Protein abundance in bortezomib-resistant human AMO1 multiple myeloma cells (1 to 219 of 2630)

AMO1 is a human multiple myeloma (plasma cell) line, and the cells used here are a derivative selected for resistance to the proteasome inhibitor bortezomib. They were treated for 22 hours with the allosteric HSP70 inhibitors JG98 or JG342, the HSP90 inhibitor DMAG, the p97/VCP inhibitor CB-5083, or DMSO vehicle. The study found that the JG compounds act on the proteome mainly through the mitochondrial HSP70 HSPA9 (mortalin), destabilizing the mitoribosome, rather than through the cytosolic HSP70s they are usually described as targeting. The conditions are pooled here to give an overall picture of which proteins these cells contain.

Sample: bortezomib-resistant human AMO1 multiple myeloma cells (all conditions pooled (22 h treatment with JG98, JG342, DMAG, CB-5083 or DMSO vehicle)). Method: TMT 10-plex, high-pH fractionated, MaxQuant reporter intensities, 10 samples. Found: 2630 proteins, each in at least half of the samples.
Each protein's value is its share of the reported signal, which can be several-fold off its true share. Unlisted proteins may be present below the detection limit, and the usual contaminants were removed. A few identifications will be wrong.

rank,gene,name,abundance (ppm)
1,HSPD1,"60 kDa heat shock protein, mitochondrial",10000
2,H4C1,Histone H4,9600
3,HSPA5,Endoplasmic reticulum chaperone BiP,9000
4,PGK1,Phosphoglycerate kinase 1,8400
5,ENO1,Alpha-enolase,8200
6,AHNAK,Neuroblast differentiation-associated protein AHNAK,8100
7,PKM,Pyruvate kinase PKM,7900
8,NPM1,Nucleophosmin,7400
9,H2BC17,Histone H2B type 1-O,7000
10,HSPA8,Heat shock cognate 71 kDa protein,7000
11,NCL,Nucleolin,6600
12,ACTB,"Actin, cytoplasmic 1",6100
13,HSP90AA1,Heat shock protein HSP 90-alpha,6100
14,GAPDH,Glyceraldehyde-3-phosphate dehydrogenase,6100
15,ALDOA,Fructose-bisphosphate aldolase A,6100
16,HSPA9,"Stress-70 protein, mitochondrial",5800
17,H1-2,Histone H1.2,5600
18,PPIA,Peptidyl-prolyl cis-trans isomerase A,5400
19,HSP90B1,Endoplasmin,5100
20,HNRNPU,Heterogeneous nuclear ribonucleoprotein U,5000
21,HNRNPM,Heterogeneous nuclear ribonucleoprotein M,4900
22,EEF1A1/EEF1A1P5,Elongation factor 1-alpha 1,4900
23,VIM,Vimentin,4900
24,EEF2,Elongation factor 2,4800
25,LMNA,Prelamin-A/C,4800
26,H3C15,Histone H3.2,4700
27,MYH9,Myosin-9,4500
28,FLNA,Filamin-A,4100
29,MDH2,"Malate dehydrogenase, mitochondrial",3900
30,PDIA3,Protein disulfide-isomerase A3,3800
31,RPL4,Large ribosomal subunit protein uL4,3600
32,H2AC18,Histone H2A type 2-A,3600
33,P4HB,Protein disulfide-isomerase,3500
34,RPS3A,Small ribosomal subunit protein eS1,3500
35,PLEC,Plectin,3500
36,HMGB1/HMGB1P1,High mobility group protein B1,3300
37,TUBB4B,Tubulin beta-4B chain,3300
38,TPI1,Triosephosphate isomerase,3200
39,SUB1,Activated RNA polymerase II transcriptional coactivator p15,3200
40,RPS4X,"Small ribosomal subunit protein eS4, X isoform",3100
41,MSN,Moesin,3100
42,HSPE1,"10 kDa heat shock protein, mitochondrial",3000
43,HNRNPA2B1,Heterogeneous nuclear ribonucleoproteins A2/B1,3000
44,RPL7A,Large ribosomal subunit protein eL8,3000
45,TAGLN2,Transgelin-2,2900
46,H2BC9,Histone H2B type 1-H,2900
47,TXNDC5,Thioredoxin domain-containing protein 5,2900
48,DDX5,Probable ATP-dependent RNA helicase DDX5,2900
49,RPL3,Large ribosomal subunit protein uL3,2900
50,MATR3,Matrin-3,2800
51,HMGB2,High mobility group protein B2,2800
52,TKT,Transketolase,2700
53,STIP1,Stress-induced-phosphoprotein 1,2600
54,SFPQ,"Splicing factor, proline- and glutamine-rich",2600
55,TUBA1B,Tubulin alpha-1B chain,2600
56,HSP90AB1,Heat shock protein HSP 90-beta,2600
57,LMNB1,Lamin-B1,2500
58,SLC25A5,ADP/ATP translocase 2,2500
59,RPL26,Large ribosomal subunit protein uL24,2500
60,HNRNPC,Heterogeneous nuclear ribonucleoproteins C1/C2,2500
61,CFL1,Cofilin-1,2400
62,NME2/NME2P1,Nucleoside diphosphate kinase B,2400
63,RPS11,Small ribosomal subunit protein uS17,2400
64,RPL24,Large ribosomal subunit protein eL24,2400
65,HNRNPK,Heterogeneous nuclear ribonucleoprotein K,2400
66,HSPH1,Heat shock protein 105 kDa,2400
67,RPS6,Small ribosomal subunit protein eS6,2300
68,PABPC1/PABPC3,Polyadenylate-binding protein 1,2300
69,ATP5F1A,"ATP synthase F(1) complex subunit alpha, mitochondrial",2300
70,MDH1,"Malate dehydrogenase, cytoplasmic",2300
71,CCT5,T-complex protein 1 subunit epsilon,2300
72,CCT2,T-complex protein 1 subunit beta,2300
73,TOP1,DNA topoisomerase 1,2300
74,PA2G4,Proliferation-associated protein 2G4,2200
75,RPL10,Large ribosomal subunit protein uL16,2200
76,PRDX1,Peroxiredoxin-1,2200
77,AARS1,"Alanine--tRNA ligase, cytoplasmic",2100
78,CORO1A,Coronin-1A,2100
79,PPIB,Peptidyl-prolyl cis-trans isomerase B,2100
80,PDIA4,Protein disulfide-isomerase A4,2100
81,RPL13A,Large ribosomal subunit protein uL13,2100
82,H1-5,Histone H1.5,2100
83,RPL5,Large ribosomal subunit protein uL18,2100
84,RPS7,Small ribosomal subunit protein eS7,2100
85,RPL9,Large ribosomal subunit protein uL6,2100
86,RPS21,Small ribosomal subunit protein eS21,2100
87,RPL13,Large ribosomal subunit protein eL13,2100
88,VCP,Transitional endoplasmic reticulum ATPase,2100
89,EPRS1,Bifunctional glutamate/proline--tRNA ligase,2100
90,FLNB,Filamin-B,2100
91,RPS3,Small ribosomal subunit protein uS3,2100
92,RPL21,Large ribosomal subunit protein eL21,2000
93,XRCC6,X-ray repair cross-complementing protein 6,2000
94,TLN1,Talin-1,2000
95,NONO,Non-POU domain-containing octamer-binding protein,2000
96,RPS2,Small ribosomal subunit protein uS5,2000
97,TUFM,"Elongation factor Tu, mitochondrial",2000
98,CCT8,T-complex protein 1 subunit theta,2000
99,HNRNPAB,Heterogeneous nuclear ribonucleoprotein A/B,2000
100,RPL8,Large ribosomal subunit protein uL2,1900
101,CCT7,T-complex protein 1 subunit eta,1900
102,SHMT2,"Serine hydroxymethyltransferase, mitochondrial",1900
103,KHSRP,Far upstream element-binding protein 2,1900
104,RPL28,Large ribosomal subunit protein eL28,1900
105,CCT6A,T-complex protein 1 subunit zeta,1800
106,CCT3,T-complex protein 1 subunit gamma,1800
107,PARP1,Poly [ADP-ribose] polymerase 1,1800
108,RPL11,Large ribosomal subunit protein uL5,1800
109,ATP5PO,"ATP synthase peripheral stalk subunit OSCP, mitochondrial",1800
110,PDIA6,Protein disulfide-isomerase A6,1800
111,RBMX,"RNA-binding motif protein, X chromosome",1800
112,EIF3A,Eukaryotic translation initiation factor 3 subunit A,1800
113,MTHFD1,"C-1-tetrahydrofolate synthase, cytoplasmic",1800
114,FKBP3,Peptidyl-prolyl cis-trans isomerase FKBP3,1800
115,HNRNPA1/HNRNPA1L2,Heterogeneous nuclear ribonucleoprotein A1,1700
116,ANXA2/ANXA2P2,Annexin A2,1700
117,RPL14,Large ribosomal subunit protein eL14,1700
118,PGAM1/PGAM4,Phosphoglycerate mutase 1,1700
119,HYOU1,Hypoxia up-regulated protein 1,1700
120,IMMT,MICOS complex subunit MIC60,1700
121,CANX,Calnexin,1700
122,RPS19,Small ribosomal subunit protein eS19,1700
123,RPS8,Small ribosomal subunit protein eS8,1700
124,NOLC1,Nucleolar and coiled-body phosphoprotein 1,1700
125,CCT4,T-complex protein 1 subunit delta,1700
126,RPL30,Large ribosomal subunit protein eL30,1700
127,IMPDH2,Inosine-5'-monophosphate dehydrogenase 2,1600
128,RPL18A,Large ribosomal subunit protein eL20,1600
129,YARS1,"Tyrosine--tRNA ligase, cytoplasmic",1600
130,SSB,Lupus La protein,1600
131,RPS13,Small ribosomal subunit protein uS15,1600
132,VDAC1,Non-selective voltage-gated ion channel VDAC1,1600
133,EEF1G,Elongation factor 1-gamma,1600
134,RPS16,Small ribosomal subunit protein uS9,1600
135,SYNCRIP,Heterogeneous nuclear ribonucleoprotein Q,1600
136,PPA1,Inorganic pyrophosphatase,1600
137,GSPT1/GSPT2,Eukaryotic peptide chain release factor GTP-binding subunit ERF3A,1600
138,PSIP1,PC4 and SFRS1-interacting protein,1600
139,HSPA1B/HSPA1A,Heat shock 70 kDa protein 1B,1600
140,SMC1A,Structural maintenance of chromosomes protein 1A,1600
141,EEF1D,Elongation factor 1-delta,1600
142,TCOF1,Treacle protein,1600
143,ETFA,"Electron transfer flavoprotein subunit alpha, mitochondrial",1500
144,HSPB1,Heat shock protein beta-1,1500
145,RALY,RNA-binding protein Raly,1500
146,LGALS3,Galectin-3,1500
147,RRBP1,Ribosome-binding protein 1,1500
148,RAN,GTP-binding nuclear protein Ran,1500
149,TXN,Thioredoxin,1500
150,MIF,Macrophage migration inhibitory factor,1500
151,RPS9,Small ribosomal subunit protein uS4,1500
152,PCBP1,Poly(rC)-binding protein 1,1500
153,HADHA,"Trifunctional enzyme subunit alpha, mitochondrial",1500
154,RPL35A,Large ribosomal subunit protein eL33,1500
155,EEF1B2,Elongation factor 1-beta,1500
156,PSMA6,Proteasome subunit alpha type-6,1500
157,HNRNPA3,Heterogeneous nuclear ribonucleoprotein A3,1500
158,PABPC4,Polyadenylate-binding protein 4,1400
159,RPL27,Large ribosomal subunit protein eL27,1400
160,H2AC6,Histone H2A type 1-C,1400
161,FKBP4,Peptidyl-prolyl cis-trans isomerase FKBP4,1400
162,LDHA,L-lactate dehydrogenase A chain,1400
163,PFN1,Profilin-1,1400
164,RPS10,Small ribosomal subunit protein eS10,1400
165,RPS12,Small ribosomal subunit protein eS12,1400
166,OXCT1,"Succinyl-CoA:3-ketoacid coenzyme A transferase 1, mitochondrial",1400
167,HNRNPL,Heterogeneous nuclear ribonucleoprotein L,1400
168,DDX17,Probable ATP-dependent RNA helicase DDX17,1400
169,HNRNPD,Heterogeneous nuclear ribonucleoprotein D0,1400
170,PRKDC,DNA-dependent protein kinase catalytic subunit,1400
171,ATIC,Bifunctional purine biosynthesis protein ATIC,1400
172,RPL34,Large ribosomal subunit protein eL34,1400
173,ARHGEF2,Rho guanine nucleotide exchange factor 2,1400
174,TALDO1,Transaldolase,1400
175,RANBP1,Ran-specific GTPase-activating protein,1300
176,RPL17,Large ribosomal subunit protein uL22,1300
177,GPI,Glucose-6-phosphate isomerase,1300
178,VDAC2,Non-selective voltage-gated ion channel VDAC2,1300
179,RPL12,Large ribosomal subunit protein uL11,1300
180,HDGF,Hepatoma-derived growth factor,1300
181,RPS17,Small ribosomal subunit protein eS17,1300
182,RPL32,Large ribosomal subunit protein eL32,1300
183,CALR,Calreticulin,1300
184,DYNC1H1,Cytoplasmic dynein 1 heavy chain 1,1300
185,HDLBP,Vigilin,1300
186,TBCA,Tubulin-specific chaperone A,1300
187,TCERG1,Transcription elongation regulator 1,1300
188,PSMC6,26S proteasome regulatory subunit 10B,1300
189,RUVBL1,RuvB-like 1,1300
190,RPL7,Large ribosomal subunit protein uL30,1300
191,YWHAQ,14-3-3 protein theta,1200
192,RPL37,Large ribosomal subunit protein eL37,1200
193,FH,"Fumarate hydratase, mitochondrial",1200
194,DHX9,ATP-dependent RNA helicase A,1200
195,ACTN4,Alpha-actinin-4,1200
196,RPL27A,Large ribosomal subunit protein uL15,1200
197,PSMA1,Proteasome subunit alpha type-1,1200
198,NNT,"NAD(P) transhydrogenase, mitochondrial",1200
199,PRDX2,Peroxiredoxin-2,1200
200,UBA1,Ubiquitin-like modifier-activating enzyme 1,1200
201,ADAR,Double-stranded RNA-specific adenosine deaminase,1200
202,GTF2I,General transcription factor II-I,1200
203,ATP5F1B,"ATP synthase F(1) complex subunit beta, mitochondrial",1200
204,RPL10A,Large ribosomal subunit protein uL1,1200
205,DDX3X/DDX3Y,ATP-dependent RNA helicase DDX3X,1200
206,RPS15A,Small ribosomal subunit protein uS8,1200
207,RPS25,Small ribosomal subunit protein eS25,1200
208,SERBP1,SERPINE1 mRNA-binding protein 1,1200
209,SND1,Staphylococcal nuclease domain-containing protein 1,1200
210,ALDOC,Fructose-bisphosphate aldolase C,1200
211,ANXA6,Annexin A6,1200
212,TPM4,Tropomyosin alpha-4 chain,1100
213,ACAT1,"Acetyl-CoA acetyltransferase, mitochondrial",1100
214,RSL1D1,Ribosomal L1 domain-containing protein 1,1100
215,EIF2S2,Eukaryotic translation initiation factor 2 subunit 2,1100
216,RPL6,Large ribosomal subunit protein eL6,1100
217,VBP1,Prefoldin subunit 3,1100
218,RPL29,Large ribosomal subunit protein eL29,1100
219,STMN1,Stathmin,1100

Alongside glycolytic enzymes, histones and cytoskeletal proteins, ER folding factors such as BiP (HSPA5), endoplasmin, PDIA3, P4HB and TXNDC5 rank highly, as expected for antibody-secreting plasma cells with a heavy folding load. The mitochondrial chaperones HSPD1, HSPA9 (mortalin) and HSPE1 are also among the most abundant proteins. Because the pool includes cells exposed to chaperone and p97 inhibitors, levels of stress-responsive proteins may differ from those in untreated cells.